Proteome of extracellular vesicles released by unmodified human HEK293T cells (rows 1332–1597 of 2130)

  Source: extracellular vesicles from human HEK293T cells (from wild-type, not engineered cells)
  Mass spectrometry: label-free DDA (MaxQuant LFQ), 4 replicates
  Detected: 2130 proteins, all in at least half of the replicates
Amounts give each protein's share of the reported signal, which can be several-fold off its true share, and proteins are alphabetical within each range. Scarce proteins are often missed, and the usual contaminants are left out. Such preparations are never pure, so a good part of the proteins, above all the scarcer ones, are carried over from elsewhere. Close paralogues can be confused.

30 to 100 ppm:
symbol	name
ABCC1	Multidrug resistance-associated protein 1
ARGLU1	Arginine and glutamate-rich protein 1
ASCC3	Activating signal cointegrator 1 complex subunit 3
B4GAT1	Beta-1,4-glucuronyltransferase 1
CAPN1	Calpain-1 catalytic subunit
CHD4	Chromodomain-helicase-DNA-binding protein 4
COL5A1	Collagen alpha-1(V) chain
CSNK1A1	Casein kinase I isoform alpha
CST3	Cystatin-C
EFNB3	Ephrin-B3
EIF3K	Eukaryotic translation initiation factor 3 subunit K
ELP3	Elongator complex protein 3
FTSJ1	tRNA (cytidine(32)/guanosine(34)-2'-O)-methyltransferase
GRN	Progranulin
GSTM2	Glutathione S-transferase Mu 2
INHBE	Inhibin beta E chain
LRBA	Lipopolysaccharide-responsive and beige-like anchor protein
LRRC1	Leucine-rich repeat-containing protein 1
MAPRE1	Microtubule-associated protein RP/EB family member 1
MFAP2	Microfibrillar-associated protein 2
MPP2	MAGUK p55 subfamily member 2
MYO6	Unconventional myosin-VI
NAA10	N-alpha-acetyltransferase 10
NTPCR	Cancer-related nucleoside-triphosphatase
OSGEP	tRNA N6-adenosine threonylcarbamoyltransferase
PAFAH1B2	Platelet-activating factor acetylhydrolase IB subunit alpha2
PGM1	Phosphoglucomutase-1
PKP4	Plakophilin-4
PPIB	Peptidyl-prolyl cis-trans isomerase B
PRKCI	Protein kinase C iota type
PRP4K	Serine/threonine-protein kinase PRP4 homolog
RFTN1	Raftlin
RPF2	Ribosome production factor 2 homolog
SEC23IP	SEC23-interacting protein
SMC3	Structural maintenance of chromosomes protein 3
SMN1	Survival motor neuron protein
TPT1	Translationally-controlled tumor protein
TUBGCP6	Gamma-tubulin complex component 6
TXNDC17	Thioredoxin domain-containing protein 17

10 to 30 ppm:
gene	name
ABHD17B	Alpha/beta hydrolase domain-containing protein 17B
ABI2	Abl interactor 2
ACTN1	Alpha-actinin-1
ADAM15	Disintegrin and metalloproteinase domain-containing protein 15
AHSA1	Activator of 90 kDa heat shock protein ATPase homolog 1
AKAP12	A-kinase anchor protein 12
ALDH1B1	Aldehyde dehydrogenase X, mitochondrial
AMPD2	AMP deaminase 2
ANXA1	Annexin A1
AP1B1	AP-1 complex subunit beta-1
ARPC1B	Actin-related protein 2/3 complex subunit 1B
ATP6V0A2	V-type proton ATPase 116 kDa subunit a 2
AURKB	Aurora kinase B
BLVRA	Biliverdin reductase A
CACHD1	VWFA and cache domain-containing protein 1
CAPN2	Calpain-2 catalytic subunit
CARS1	Cysteine--tRNA ligase, cytoplasmic
CC2D1B	Coiled-coil and C2 domain-containing protein 1B
CDC42BPA	Serine/threonine-protein kinase MRCK alpha
CDC5L	Cell division cycle 5-like protein
CDK2	Cyclin-dependent kinase 2
CDK9	Cyclin-dependent kinase 9
CELSR2	Cadherin EGF LAG seven-pass G-type receptor 2
CHMP4A	Charged multivesicular body protein 4A
CMAS	N-acylneuraminate cytidylyltransferase
CORO1B	Coronin-1B
CP	Ceruloplasmin
CPM	Carboxypeptidase M
CTR9	RNA polymerase-associated protein CTR9 homolog
CTSC	Dipeptidyl peptidase 1
CUL4B	Cullin-4B
DCAF1	DDB1- and CUL4-associated factor 1
DCP1A	mRNA-decapping enzyme 1A
DCTN4	Dynactin subunit 4
DCTPP1	dCTP pyrophosphatase 1
DCUN1D5	DCN1-like protein 5
DNAJC3	DnaJ homolog subfamily C member 3
DNMT1	DNA (cytosine-5)-methyltransferase 1
DRG2	Developmentally-regulated GTP-binding protein 2
DSP	Desmoplakin
DSTN	Destrin
EIF2B4	Translation initiation factor eIF2B subunit delta
EIF2S1	Eukaryotic translation initiation factor 2 subunit 1
ELOB	Elongin-B
ELOC	Elongin-C
EMB	Embigin
ENAH	Protein enabled homolog
ERBB2	Receptor tyrosine-protein kinase erbB-2
ERBIN	Erbin
ERH	Enhancer of rudimentary homolog
EXOC4	Exocyst complex component 4
EXOC7	Exocyst complex component 7
EXT2	Exostosin-2
FAM120A	Constitutive coactivator of PPAR-gamma-like protein 1
FAM3C	Protein FAM3C
FAS	Tumor necrosis factor receptor superfamily member 6
FBLN2	Fibulin-2
FLT1	Vascular endothelial growth factor receptor 1
FTL	Ferritin light chain
FUS	RNA-binding protein FUS
FZD7	Frizzled-7
GAA	Lysosomal alpha-glucosidase
GABARAP	Gamma-aminobutyric acid receptor-associated protein
GEMIN4	Gem-associated protein 4
GEMIN5	Gem-associated protein 5
GNAZ	Guanine nucleotide-binding protein G(z) subunit alpha
GNE	Bifunctional UDP-N-acetylglucosamine 2-epimerase/N-acetylmannosamine kinase
GOLIM4	Golgi integral membrane protein 4
GPR107	Protein GPR107
GPS1	COP9 signalosome complex subunit 1
GPX4	Phospholipid hydroperoxide glutathione peroxidase GPX4
GSTM3	Glutathione S-transferase Mu 3
GSTZ1	Maleylacetoacetate isomerase
H2AX	Histone H2AX
H3BN98	40S ribosomal protein S15a
HBS1L	HBS1-like protein
HECTD3	E3 ubiquitin-protein ligase HECTD3
HERC5	E3 ISG15--protein ligase HERC5
HEXA	Beta-hexosaminidase subunit alpha
HNRNPF	Heterogeneous nuclear ribonucleoprotein F
HNRNPH2	Heterogeneous nuclear ribonucleoprotein H2
IDH1	Isocitrate dehydrogenase [NADP] cytoplasmic
IPO11	Importin-11
KARS1	Lysine--tRNA ligase
KCTD12	BTB/POZ domain-containing protein KCTD12
KHSRP	Far upstream element-binding protein 2
KIF21B	Kinesin-like protein KIF21B
KPNA6	Importin subunit alpha-7
LIMS1	LIM and senescent cell antigen-like-containing domain protein 1
LNPEP	Leucyl-cystinyl aminopeptidase
LOXL2	Lysyl oxidase homolog 2
LTA4H	Leukotriene A-4 hydrolase
MAP1LC3B/MAP1LC3B2	Microtubule-associated protein 1 light chain 3 beta
METRNL	Meteorin-like protein
MICALL1	MICAL-like protein 1
MMTAG2	Multiple myeloma tumor-associated protein 2
MPG	DNA-3-methyladenine glycosylase
MPI	Mannose-6-phosphate isomerase
MPP1	55 kDa erythrocyte membrane protein
MRE11	Double-strand break repair protein MRE11
MYL12A/MYL12B/MYL9	Myosin regulatory light chain 12A
NAMPT	Nicotinamide phosphoribosyltransferase
NCAPG2	Condensin-2 complex subunit G2
NCR3LG1	Natural cytotoxicity triggering receptor 3 ligand 1
NDRG3	Protein NDRG3
NEO1	Neogenin
NIF3L1	NIF3-like protein 1
NLGN2	Neuroligin-2
NOB1	RNA-binding protein NOB1
NOC4L	Nucleolar complex protein 4 homolog
NOL6	Nucleolar protein 6
NOP16	Nucleolar protein 16
NOP58	Nucleolar protein 58
NPTX2	Neuronal pentraxin-2
NRXN3	Neurexin-3-beta
NUCB2	Nucleobindin-2
OCRL	Inositol polyphosphate 5-phosphatase OCRL
PAK2	Serine/threonine-protein kinase PAK 2
PALM	Paralemmin-1
PANK4	4'-phosphopantetheine phosphatase
PDCD10	Programmed cell death protein 10
PDIA3	Protein disulfide-isomerase A3
PELI2	E3 ubiquitin-protein ligase pellino homolog 2
PES1	Pescadillo homolog
PGM3	Phosphoacetylglucosamine mutase
PGRMC1	Membrane-associated progesterone receptor component 1
PIK3C2A	Phosphatidylinositol 4-phosphate 3-kinase C2 domain-containing subunit alpha
PIN4	Peptidyl-prolyl cis-trans isomerase NIMA-interacting 4
PIP4K2A	Phosphatidylinositol 5-phosphate 4-kinase type-2 alpha
PLCG1	1-phosphatidylinositol 4,5-bisphosphate phosphodiesterase gamma-1
PLK1	Serine/threonine-protein kinase PLK1
PLTP	Phospholipid transfer protein
PLXNA2	Plexin-A2
PODXL2	Podocalyxin-like protein 2
POLR1B	DNA-directed RNA polymerase I subunit RPA2
POLR1D	DNA-directed RNA polymerases I and III subunit RPAC2
POLR2C	DNA-directed RNA polymerase II subunit RPB3
POP1	Ribonucleases P/MRP protein subunit POP1
PPFIA1	Liprin-alpha-1
PRNP	Major prion protein
PSAP	Prosaposin
PSEN1	Presenilin-1
PTPN23	Tyrosine-protein phosphatase non-receptor type 23
RAB8B	Ras-related protein Rab-8B
RANBP9	Ran-binding protein 9
RASA2	Ras GTPase-activating protein 2
RECK	Reversion-inducing cysteine-rich protein with Kazal motifs
REEP5	Receptor expression-enhancing protein 5
RELL1	RELT-like protein 1
RHOC	Rho-related GTP-binding protein RhoC
RNH1	Ribonuclease inhibitor
RO60	RNA-binding protein RO60
RPA2	Replication protein A 32 kDa subunit
RPL26L1	Ribosomal protein uL24-like
RRAGC/RRAGD	Ras-related GTP-binding protein C
RRP9	U3 small nucleolar RNA-interacting protein 2
SACM1L	Phosphatidylinositol-3-phosphatase SAC1
SAR1A	Small COPII coat GTPase SAR1A
SDK1	Protein sidekick-1
SEC31A	Protein transport protein Sec31A
SEH1L	Nucleoporin SEH1
SERPINE2	Glia-derived nexin
SF3B5	Splicing factor 3B subunit 5
SH3GL3	Endophilin-A3
SLC12A4	Solute carrier family 12 member 4
SLC12A7	Solute carrier family 12 member 7
SLC12A9	Solute carrier family 12 member 9
SLC1A3	Excitatory amino acid transporter 1
SLC20A2	Sodium-dependent phosphate transporter 2
SLC43A1	Large neutral amino acids transporter small subunit 3
SLC4A2	Anion exchange protein 2
SMAD5	Mothers against decapentaplegic homolog 5
SMARCA4	SWI/SNF-related matrix-associated actin-dependent regulator of chromatin subfamily A member 4
SMARCA5	SWI/SNF-related matrix-associated actin-dependent regulator of chromatin subfamily A member 5
SMC1A	Structural maintenance of chromosomes protein 1A
SMCHD1	Structural maintenance of chromosomes flexible hinge domain-containing protein 1
SMU1	WD40 repeat-containing protein SMU1
SNF8	Vacuolar-sorting protein SNF8
SNX18	Sorting nexin-18
SNX9	Sorting nexin-9
SPAG9	C-Jun-amino-terminal kinase-interacting protein 4
SPART	Spartin
SPINT2	Kunitz-type protease inhibitor 2
SPRYD7	SPRY domain-containing protein 7
SPTBN1	Spectrin beta chain, non-erythrocytic 1
SRSF6	Serine/arginine-rich splicing factor 6
STARD3NL	STARD3 N-terminal-like protein
STRN4	Striatin-4
STX10	Syntaxin-10
STX8	Syntaxin-8
SYT1	Synaptotagmin-1
TBCE	Tubulin-specific chaperone E
TCAF1	TRPM8 channel-associated factor 1
TGFBR1	TGF-beta receptor type-1
TIPRL	TIP41-like protein
TMED4	Transmembrane emp24 domain-containing protein 4
TMEFF1	Tomoregulin-1
TMEM198	Transmembrane protein 198
TMEM237	Transmembrane protein 237
TMEM87A	Transmembrane protein 87A
TPM3	Tropomyosin alpha-3 chain
TRA2A	Transformer-2 protein homolog alpha
TRAPPC11	Trafficking protein particle complex subunit 11
TRAPPC8	Trafficking protein particle complex subunit 8
TRIP13	Pachytene checkpoint protein 2 homolog
TRMT6	tRNA (adenine(58)-N(1))-methyltransferase non-catalytic subunit TRM6
TRMT61A	tRNA (adenine(58)-N(1))-methyltransferase catalytic subunit TRMT61A
TSNAX	Translin-associated protein X
TSPAN5	Tetraspanin-5
TTC13	Tetratricopeptide repeat protein 13
TUBB3	Tubulin beta-3 chain
UBE2O	(E3-independent) E2 ubiquitin-conjugating enzyme
UBE2V2	Ubiquitin-conjugating enzyme E2 variant 2
UBR5	E3 ubiquitin-protein ligase UBR5
UFL1	E3 UFM1-protein ligase 1
USP24	Ubiquitin carboxyl-terminal hydrolase 24
USP7	Ubiquitin carboxyl-terminal hydrolase 7
VAC14	Protein VAC14 homolog
VAMP4	Vesicle-associated membrane protein 4
VANGL2	Vang-like protein 2
VTI1A	Vesicle transport through interaction with t-SNAREs homolog 1A
WASF2	Actin-binding protein WASF2
WDR11	WD repeat-containing protein 11
XPNPEP1	Xaa-Pro aminopeptidase 1
XPO5	Exportin-5
YBX3	Y-box-binding protein 3
ZDHHC20	Palmitoyltransferase ZDHHC20